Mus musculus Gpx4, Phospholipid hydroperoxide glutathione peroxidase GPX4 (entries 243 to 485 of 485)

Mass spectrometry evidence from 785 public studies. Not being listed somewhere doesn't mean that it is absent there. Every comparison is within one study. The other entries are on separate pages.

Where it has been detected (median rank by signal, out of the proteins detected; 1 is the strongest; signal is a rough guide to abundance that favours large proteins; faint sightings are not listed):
saliva | #1500 of 2700 (1 study)
spinal cord neural stem cells | #2100 of 5400 (1 study)
cortical thymic epithelial cells | #1500 of 2900 (1 study)
colon | #1800 of 3900 (9 studies, middle half 1600 to 2000)
Paneth cells (Mus musculus with Salmonella enterica) | #1900 of 4600 (1 study)
splenic CD4+ T cells | #1200 of 1700 (1 study)
bone marrow-derived dendritic cells (Mus musculus with Murine coronavirus) | #1500 of 2600 (1 study)
gastruloids | #2000 of 5000 (1 study)
motor cortex | #1300 of 2100 (1 study)
primary hepatocytes | #2000 of 4900 (2 studies, 1400 to 2700)
activated B cells | #2600 of 7800 (2 studies, 1700 to 3500)
EpH4 cells | #1200 of 1800 (1 study)
Paneth cells | #2000 of 4600 (1 study)
cerebral microvessels | #1400 of 2300 (1 study)
back skin | #1800 of 3600 (1 study)
retinal progenitor cells | #2100 of 4700 (1 study)
small intestine epithelium | #2100 of 4900 (1 study)
distal colon | #2400 of 6000 (1 study)
colon (Mus musculus with Citrobacter rodentium) | #2100 of 4700 (1 study)
cerebrospinal fluid | #1600 of 2800 (1 study)
Ba/F3 cells | #2300 of 5300 (2 studies, 1900 to 2600)
fibroblasts | #2500 of 6400 (2 studies, 2400 to 2600)
sublingual gland | #2000 of 3900 (1 study)
activated CD4+ T cells | #2100 of 4400 (1 study)
full-grown oocytes | #1800 of 3200 (2 studies, 1200 to 2500)
embryonic cerebral cortex | #2600 of 6200 (2 studies, 2300 to 2800)
CLU177 cells | #2100 of 4100 (1 study)
macrophages | #2400 of 5500 (2 studies, 1700 to 3200)
granulosa cells | #1900 of 3200 (1 study)
B cells | #2700 of 6800 (2 studies, 1400 to 4100)
mixed forebrain culture | #1900 of 3300 (1 study)
dentate gyrus granule cell layer | #2000 of 3700 (1 study)
mIMCD3 cells | #2600 of 5400 (1 study)
small cell lung cancer cells | #2700 of 5700 (1 study)
cancer-associated fibroblasts | #2600 of 5500 (1 study)
colon epithelial cells | #2700 of 5800 (4 studies, 2300 to 2800)
skin fibroblasts | #2600 of 5400 (1 study)
GT1-7 cells | #2200 of 3700 (1 study)
intestinal organoids | #2700 of 5300 (2 studies, 2600 to 2900)
spinal cord stem cell cultures | #2700 of 4900 (1 study)
Hoxb8 progenitor cells | #2700 of 4800 (1 study)
immortalized macrophages | #2800 of 4900 (1 study)
N9 microglia | #3200 of 6300 (1 study)
Th17 cells | #3100 of 6000 (1 study)
kidney medullary cells | #2600 of 4200 (1 study)
mini-oocytes | #3200 of 6000 (1 study)
MEF cells | #2900 of 5100 (1 study)
NIH-3T3 cells | #3200 of 5800 (4 studies, 2500 to 4600)
BMA3.1A7 cells | #3100 of 5500 (1 study)
NSC-34 cells | #3400 of 6300 (1 study)
MH22a cells | #3500 of 6300 (1 study)
hippocampal graft (Homo sapiens with Mus musculus) | #3900 of 7600 (1 study)
LM3 cells | #3800 of 5800 (1 study)
colon epithelium (Mus musculus with Citrobacter rodentium) | #4000 of 6300 (1 study)

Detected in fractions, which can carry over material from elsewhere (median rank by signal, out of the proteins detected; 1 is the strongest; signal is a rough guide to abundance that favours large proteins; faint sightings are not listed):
blood plasma, extracellular vesicles | #32 of 1500 (1 study)
testis, extracellular vesicles | #24 of 500 (1 study)
brain, myelin | #110 of 1300 (2 studies, 51 to 170)
bone marrow-derived dendritic cells, phagosomes | #150 of 2300 (1 study)
brain and spinal cord, myelin | #250 of 4400 (1 study)
bone marrow neutrophils, neutrophil extracellular traps | #270 of 4600 (1 study)
retina photoreceptor segments, photoreceptor segments | #240 of 3000 (1 study)
retina outer nuclear layer, outer nuclear layer | #290 of 3200 (1 study)
bone marrow neutrophils, neutrophil extracellular traps (Mus musculus with SFTS virus) | #360 of 4200 (1 study)
induced regulatory T cells, cell surface | #270 of 2400 (1 study)
testis, 80S ribosomes | #210 of 1400 (1 study)
brain, extracellular vesicles | #370 of 3700 (1 study)
brain microvessels, microvascular fragments | #600 of 9100 (1 study)
heart, mitochondria | #320 of 1500 (4 studies, 190 to 370)
stem cells, chromatin | #570 of 4300 (1 study)
heart, decellularized extracellular matrix | #450 of 2600 (1 study)
brown adipose tissue, mitochondria | #320 of 1200 (5 studies, 240 to 470)
lung, extracellular vesicles | #580 of 3600 (1 study)
heart, integral membranes | #320 of 1100 (1 study)
kidney tubular epithelial cells, mitochondria | #360 of 1400 (1 study)
spleen, integral membranes | #460 of 2200 (1 study)
bone marrow, membranes | #910 of 8500 (1 study)
kidney, nuclear extract | #840 of 7200 (1 study)
retina, membranes | #650 of 4200 (1 study)
spinal cord, insoluble fraction | #620 of 3800 (1 study)
kidney, mitochondria | #410 of 1600 (1 study)
brain, mitochondria | #530 of 2500 (2 studies, 420 to 640)
inferior colliculus, synaptosome-enriched P2 fraction | #740 of 4700 (1 study)
adipocytes, extracellular vesicles | #460 of 1800 (1 study)
lung, soluble fraction | #480 of 1900 (1 study)
hippocampus, synaptosomes | #910 of 6600 (2 studies, 890 to 920)
kidney, integral membranes | #470 of 1700 (1 study)
lung, integral membranes | #530 of 2200 (1 study)
heart left ventricle, soluble fraction | #720 of 3800 (1 study)
Engelbreth-Holm-Swarm sarcoma, extracellular matrix | #490 of 1600 (1 study)
striatum, synaptic membranes | #590 of 2400 (1 study)
lung, nuclear extract | #1100 of 7400 (1 study)
liver, cytoplasm | #1000 of 6600 (1 study)
cerebellum, synaptic membranes | #710 of 3000 (1 study)
embryonic stem cells, chromatin | #1200 of 7900 (1 study)
synaptosomes | #740 of 3000 (1 study)
brain, synaptic vesicles | #760 of 3100 (1 study)
dermal microvascular endothelial cells, extracellular vesicles | #780 of 3300 (1 study)
hippocampus, cytosol | #1200 of 7800 (1 study)
cerebral cortex, cytosol | #1200 of 8200 (1 study)
heart, membranes | #840 of 3800 (2 studies, 420 to 1300)
early differentiated embryonic stem cells, chromatin | #890 of 4200 (1 study)
iKras PDAC cells, RNA-bound proteins (OOPS interface) | #720 of 2600 (1 study)
epiblast stem cells, chromatin | #920 of 4000 (1 study)
bone marrow, cytoplasm | #1300 of 7300 (1 study)
embryonic stem cells, nuclear extract | #920 of 3800 (1 study)
cerebral cortex, synaptosomes | #1200 of 6400 (2 studies, 990 to 1400)
striatum, synaptosomes | #1300 of 7800 (1 study)
frontal cortex, synaptosomes | #830 of 2800 (1 study)
MH-S cells, extracellular vesicles | #1000 of 4300 (1 study)
liver, membranes | #1000 of 3500 (1 study)
brain, membranes | #1100 of 4000 (2 studies, 940 to 1400)
liver, nuclear extract | #1600 of 6500 (1 study)
small intestinal epithelial cells, membranes | #1800 of 6400 (1 study)
mesothelial cells, membranes | #1800 of 6000 (1 study)
cerebral cortex, synaptoneurosomes | #2200 of 8600 (1 study)

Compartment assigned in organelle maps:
cytoplasm | liver

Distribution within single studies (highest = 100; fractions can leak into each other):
liver mitochondria 100, brown adipose tissue mitochondria 36, kidney mitochondria 24, heart mitochondria 12
left ventricle 100, right ventricle 93, left atrium 46, right atrium 39
podocytes 100, mesangial cells 48, glomerular endothelial cells 31
kidney 100, brain 67, liver 51
kidney 100, lung 63, thymus 37, spleen 33
kidney 100, liver 68, brain 57
gonadal adipose tissue 100, heart 99, kidney 97, skeletal muscle 86, down to large intestine 25
dorsal spinal cord 100, sciatic nerve 79, dorsal root ganglion 39, paw skin 23
fractions of neural stem cells: cytosol 100, whole 80, nucleus 43

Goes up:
Lactobacillus reuteri lysate vs untreated, day 2 of differentiation — 3T3-L1 adipocytes differentiated in culture — 2.5-fold (n=4)
MYCi361 vs untreated, both activated — primary B cells from mouse lymph nodes — 1.5-fold (n=3)
TLR9 ligand added vs none, in wild-type B cells stimulated with anti-IgM and anti-CD40 — splenic CD23+ B cells from mice, purified and stimulated in vitro — 1.7-fold (n=4)
TLR9 ligand added vs none, in Rock1 knockout B cells stimulated with anti-IgM and anti-CD40 — splenic CD23+ B cells from mice, purified and stimulated in vitro — 2-fold (n=4)
quizartinib (24 h) vs untreated — mouse Ba/F3 cells expressing FLT3-ITD with the insertion in the juxtamembrane domain — 1.5-fold (n=4)
4 weeks vs 1 week of age — brain of C57BL/6J mice — 1.7-fold (n=9)
day 3 vs day 0 of reprogramming, CYLD-deficient — mouse embryonic fibroblasts and early iPSC colonies during reprogramming with Yamanaka factors — 1.5-fold (n=3)
Clpp knockout vs control, both with non-targeting siRNA — immortalized mouse embryonic fibroblasts — 1.5-fold (n=3)
Clpp knockout plus Lonp1 knockdown vs control — immortalized mouse embryonic fibroblasts — 1.8-fold (n=3)
2i + LIF medium vs serum + LIF medium — chromatin purified by SPACE from 46C mouse embryonic stem cells — 2.1-fold (n=2)
2i + LIF medium vs serum + LIF medium — 46C mouse embryonic stem cells — 2.6-fold (n=2)
Elp3 knockout vs control, both DMSO — mouse EPP2 pancreatic cancer cells with doxycycline-induced Cas9 — 1.8-fold (n=5)
48 h vs 0 h — mouse embryonic stem cell-derived gastruloids — 2.2-fold (n=3)
72 h vs 0 h — mouse embryonic stem cell-derived gastruloids — 1.8-fold (n=3)
96 h vs 0 h — mouse embryonic stem cell-derived gastruloids — 1.5-fold (n=3)
Ssbp1 knockout vs control — ultrapure mitochondria isolated from hearts of 17-week-old mice — 2.1-fold (n=5)
heterozygous Chchd10 mutant knock-in vs wild type — heart tissue of mice — 1.7-fold (n=4)
cardiac-specific Cox10 knockout vs wild type — heart of young mice — 1.5-fold (n=5)
Polrmt knockout vs control — Percoll-purified mitochondria from hearts of mice — 1.9-fold (n=9)
Tfam knockout vs control — Percoll-purified mitochondria from hearts of mice — 1.7-fold (n=2)
Mterf4 knockout vs control — Percoll-purified mitochondria from hearts of mice — 2.1-fold (n=4)
Lrpprc knockout vs control — Percoll-purified mitochondria from hearts of mice — 2.1-fold (n=3)
Twnk knockout vs control — Percoll-purified mitochondria from hearts of mice — 1.8-fold (n=3)
differentiated enterocyte-like state (Wnt inhibition with IWP-2) vs crypt-like state (Wnt stimulation with CHIR99021) — mini-gut organoids grown from mouse Lgr5+ intestinal stem cells in Matrigel — 5.1-fold (n=3)
differentiated (Wnt inhibition, IWP-2) vs crypt-like (Wnt stimulation, CHIR99021) — mini-gut organoids grown in Matrigel from mouse Lgr5+ intestinal stem cells — 4.9-fold (n=3)
Foxn1 overexpression vs GFP control, both in hypoxia — cultured mouse keratinocytes co-cultured with dermal fibroblasts — 1.5-fold
4 weeks vs 1 week of age — kidney of C57BL/6J mice — 2.6-fold (n=10)
postnatal day 30 vs postnatal day 1, wild type — whole lenses of postnatal day 30 C57BL/6J mice vs whole lenses of postnatal day 1 C57BL/6J mice — 1.3-fold (n=3)
hepatocyte-specific HyD-LIR-Venus expression (Alb-Cre) vs HyD-LIR flox/flox control without Cre — livers of 5-week-old HyD-LIR flox/flox mice — 2.2-fold
NRF1 knockout vs control — liver of adult C57BL/6 mice — 3.2-fold (n=12)
high-fat diet with ethanol in drinking water vs untreated — peptidisc membrane protein library from liver of mice — 3.6-fold (n=3)
liver-specific Lonp1 knockout vs wild type — liver of mice — 1.7-fold (n=3)
hepatocyte-specific Atg7 knockout vs control — cytoplasmic fraction of livers from 3-month-old C57BL/6 mice — 2.1-fold
hepatocyte Atg7 knockout with p62 S351A vs control — cytoplasmic fraction of livers from 3-month-old C57BL/6 mice — 1.7-fold
high-fat diet vs normal chow diet — liver of mice — 1.5-fold (n=8)
low arginine vs normal arginine medium, both with DMSO — mouse MBEC4 brain microvascular endothelial cells — 1.8-fold (n=3)
low arginine vs normal arginine medium, both with GCN2iB — mouse MBEC4 brain microvascular endothelial cells — 1.7-fold (n=3)
8F mini-oocytes (day 21) vs in vivo fully grown oocytes — oocyte-like cells (mini-oocytes) induced in culture from mouse embryonic stem cells vs fully grown oocytes collected from ovaries of mice — 1.6-fold (n=3)
cycloheximide vs control — mouse NIH/3T3 fibroblasts — 4.5-fold (n=4)
postnatal day 5 vs day 2 — oocytes isolated from mouse ovaries — 1.7-fold (n=6)
Psmb7 knockout vs ROSA control knockout, both stimulated with LPS — RAW264.7-Dox-Cas9 mouse macrophage cells with Cas9 induced by doxycycline — 1.7-fold (n=3)
14-week-old vs 4-week-old females — sciatic nerve of C57BL/6J mice — 1.6-fold (n=3)
early diplotene vs late pachytene spermatocytes — sorted male germ cells from mouse testis — 2.2-fold (n=3)
cold (5 °C) vs thermoneutral (30 °C), 3 weeks — subcutaneous white adipose tissue of male C57BL/6J mice — 1.6-fold (n=5)
5% protein vs 20% protein diet, both high-carbohydrate, wild type — white adipose tissue of mice — 1.9-fold (n=4)

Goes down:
LPS + IL-4 stimulation vs naive — primary B cells from mouse lymph nodes, activated in culture — 2.1-fold (n=3)
activated vs naive — primary B cells from mouse lymph nodes — 2.4-fold (n=3)
LPS and IL-4 (24 h) vs naive — CD19+ B cells sorted from lymph nodes of adult C57BL/6 mice — 2-fold (n=3)
anti-CD40 + IL-4 (40 h) vs naive — B cells purified from lymph nodes of adult C57BL/6 mice — 2-fold (n=3)
anti-IgM (40 h) vs naive — B cells purified from lymph nodes of adult C57BL/6 mice — 1.8-fold (n=3)
anti-IgM + anti-CD40 (40 h) vs naive — B cells purified from lymph nodes of adult C57BL/6 mice — 1.7-fold (n=3)
anti-IgM + anti-CD40 + IL-4 (40 h) vs naive — B cells purified from lymph nodes of adult C57BL/6 mice — 2.1-fold (n=3)
anti-IgM + IL-4 (40 h) vs naive — B cells purified from lymph nodes of adult C57BL/6 mice — 2.4-fold (n=3)
voluntary wheel running vs sedentary, female mice at ZT4 — biceps femoris muscle of young mice — 1.5-fold (n=3)
rapamycin vs control — blood plasma of UM-HET3 mice — 1.5-fold (n=26)
methyl beta-cyclodextrin (6 h) vs vehicle — membrane fraction of bone marrow cells from INR leukemic mice cultured ex vivo — 1.6-fold (n=3)
leukemia with heterozygous mutant IL7R vs control pro/pre-B cells — sorted CD45-intermediate B220-intermediate IgM-negative pro- and pre-B cell precursors from bone marrow of mice — 1.7-fold (n=3)
sorafenib vs DMSO — C2C12 mouse myotubes — 1.9-fold (n=3)
24 h starvation vs untreated — cultured Kras-driven mouse cancer cells (PMXS vector control line) — 1.4-fold (n=3)
CD3/CD28 stimulation for 48 h vs not stimulated, Foxk1 knockout — CD8+ T cells from wild-type mice — 1.6-fold (n=4)
DSS colitis day 10 vs healthy — decellularized extracellular matrix of colon from mice — 1.7-fold (n=5)
DSS colitis day 80 vs healthy — decellularized extracellular matrix of colon from mice — 1.9-fold (n=5)
wild-type C. rodentium-attached cells (6 dpi) vs uninfected — EpCAM+ colonic epithelial cells sorted from distal colon of C57BL/6 mice — 3.7-fold (n=3)
CRM12 C. rodentium-attached cells (6 dpi) vs uninfected — EpCAM+ colonic epithelial cells sorted from distal colon of C57BL/6 mice — 2.9-fold (n=3)
72 h of epiblast-like cell induction vs untreated — mouse embryonic stem cells (E14TG2a) differentiated towards epiblast-like cells — 2.6-fold (n=4)
serum/LIF steady state vs 2iL ground state — mouse E14Tg2a embryonic stem cells — 2.3-fold (n=3)
2iL to serum/LIF for 1 day vs 2iL — mouse E14Tg2a embryonic stem cells — 1.5-fold (n=3)
2iL to serum/LIF for 3 days vs 2iL — mouse E14Tg2a embryonic stem cells — 2.6-fold (n=3)
2iL to serum/LIF for 7 days vs 2iL — mouse E14Tg2a embryonic stem cells — 2.3-fold (n=3)
CHIR99021 only (PD0325901 withdrawn) for 3 days vs 2iL — mouse E14Tg2a embryonic stem cells — 1.6-fold (n=3)
epiblast-like cells (48 h differentiation) vs naive embryonic stem cells, both wild type — epiblast-like cells differentiated for 48 h from mouse J1 embryonic stem cells vs naive mouse J1 embryonic stem cells cultured in 2i/LIF — 1.6-fold (n=3)
wild-type Citrobacter rodentium infection vs uninfected — intestinal epithelial cells isolated from the colon of mice — 1.8-fold (n=2)
unilateral ureteral obstruction vs sham operation — kidney of adult mice — 3.7-fold (n=5)
HPRT1 DsiRNA lipid nanoparticles vs no lipid nanoparticles, wild type — liver of mice — 1.6-fold (n=3)
p62 T352A knock-in vs p62 wild type, both with hepatocyte Atg7 knockout — cytoplasmic fraction of livers from 3-month-old C57BL/6 mice — 2-fold
32 °C vs 37 °C, both in 350 mOsm/l medium — quiescent primary lung fibroblasts from mice, grown to confluence in culture — 1.3-fold (n=2)
osmotic stress (sucrose 450 mosm/L, 24 h) vs control medium, both mock transfected — mouse embryonic fibroblast (MEF) cells — 1.7-fold (n=5)
LPS vs untreated, in ROSA control knockout cells — RAW264.7-Dox-Cas9 mouse macrophage cells with Cas9 induced by doxycycline — 3.2-fold (n=3)
rd10 retinal degeneration vs wild type — retinas of young adult C57BL/6J mice raised in the dark until P28 then in cyclic light — 4.2-fold (n=6)
Tmem232 knockout vs wild type — sperm from the cauda epididymis of 8-week-old male mice — 2.4-fold (n=3)
activated (CD11a-positive) vs control (CD11a-negative) CD4+ T cells, in P2rx7 knockout mice — flow-sorted splenic CD4+ T cells from Plasmodium chabaudi-infected mice at day 6 of infection — 1.7-fold (n=3)
human aromatase overexpression (AROM+) vs wild type — testis of 11-month-old male mice — 2.6-fold (n=3)
Mov10l1 conditional knockout vs littermate control — testes of adult mice — 5.6-fold (n=5)
NHWD870 (4 mg/kg, 3 weeks) vs untreated — testis of six-week-old male C57 mice — 1.6-fold (n=3)

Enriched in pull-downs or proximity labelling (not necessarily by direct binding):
FZD4-BioID pull-down vs GFP-BioID pull-down — streptavidin pull-downs of V5-FZD4-BioID from mouse bEnd.3 brain endothelial cells vs streptavidin pull-downs of GFP-BioID from mouse bEnd.3 brain endothelial cells — quantified only in FZD4 bait (n=2)
anti-gephyrin antibody 3B11 pull-down vs control IgG pull-down — pull-downs with anti-gephyrin or control binders from cortex and hippocampus lysates of adult C57BL/6J mice vs pull-downs with control IgG from cortex and hippocampus lysates of adult C57BL/6J mice — quantified only in 3B11 antibody (n=3, technical repeats)
PSD95-FLAG pull-down vs no-FLAG control — anti-FLAG pull-downs from hippocampus of P150 mice — quantified only in P150 hippocampus WT (n=3)
hydroxylamine-treated vs no-hydroxylamine control, LPS-stimulated cells — acyl-biotin exchange pull-downs from immortalized mouse bone marrow-derived macrophages — 3.9-fold (n=3)
BMAL1 pull-down vs IgG, nucleoplasmic fraction at ZT8 — pull-downs from nucleoplasmic fractions of livers of wild-type mice vs pull-downs from pooled nucleoplasmic and nucleolar fractions of livers of wild-type mice — 4.6-fold (n=4)
BMAL1 pull-down vs IgG, nucleolar fraction at ZT8 — pull-downs from nucleolar fractions of livers of wild-type mice vs pull-downs from pooled nucleoplasmic and nucleolar fractions of livers of wild-type mice — 5.5-fold (n=4)
GFP-liprin-α1 pull-down vs GFP alone, basal glucose — anti-GFP pull-downs from mouse MIN6 cells expressing GFP-liprin-α1 vs anti-GFP pull-downs from mouse MIN6 cells expressing GFP — quantified only in Liprin basal (n=3)

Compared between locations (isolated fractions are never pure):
cerebellum vs hippocampus, males — Mus musculus synaptic membranes — 2.4-fold higher (n=4)
GFP-positive interneurons vs GFP-negative cells, both from sham mice — Mus musculus — 2.3-fold lower (n=6)
dorsal spinal cord vs dorsal root ganglia — Mus musculus — 2.6-fold higher (n=6)
BFP-positive vs reporter-negative cells — FACS-sorted cells from mouse embryonic stem cell-derived gastruloids — 5.1-fold higher (n=3)
heart vs brown adipose tissue — Mus musculus mitochondria — 2.7-fold lower (n=5)
kidney vs liver — Mus musculus mitochondria — 3.8-fold lower (n=5)
kidney vs brain — Mus musculus — 1.5-fold higher (n=2)
kidney vs brain — Mus musculus — 1.7-fold higher (n=2)
kidney vs liver, ZT4 — Mus musculus nuclear extract — 2.5-fold higher (n=3)
kidney vs liver, ZT7 — Mus musculus nuclear extract — 2.8-fold higher (n=3)
kidney vs liver, ZT10 — Mus musculus nuclear extract — 2.2-fold higher (n=3)
left atrium vs left ventricle — heart tissue of mice — 2.2-fold lower (n=3)
liver vs heart — Mus musculus mitochondria — 6.6-fold higher (n=5)
liver vs kidney — Mus musculus — 2.1-fold lower (n=4)
liver vs brain — Mus musculus — 1.3-fold lower (n=2)
lung vs kidney — Mus musculus — 1.7-fold lower (n=3)
lung vs liver — Mus musculus membranes — 2.4-fold higher (n=3)
lung vs liver, ZT7 — Mus musculus nuclear extract — 2.3-fold higher (n=3)
mesangial cells vs endothelial cells — Mus musculus — 1.5-fold higher (n=5)
nucleus vs whole cell input — mouse neural stem cells — 1.7-fold lower (n=4)
nucleus vs cytosol — mouse neural stem cells — 2.4-fold lower (n=4)
sorted mast cells vs total peritoneal exudate cells — Mus musculus — 3.2-fold higher (n=6)
podocytes vs endothelial cells — Mus musculus — 3.1-fold higher (n=5)
right atrium vs right ventricle — heart tissue of mice — 2.2-fold lower (n=3)
TIS vs parental cell lysate — Mus musculus T-cell blasts — 2-fold higher (n=3)
TIS vs parental cell lysate — Mus musculus T-cell blasts — 3.7-fold higher (n=3)
telencephalon vs cerebellum — Mus musculus — 1.5-fold higher (n=4)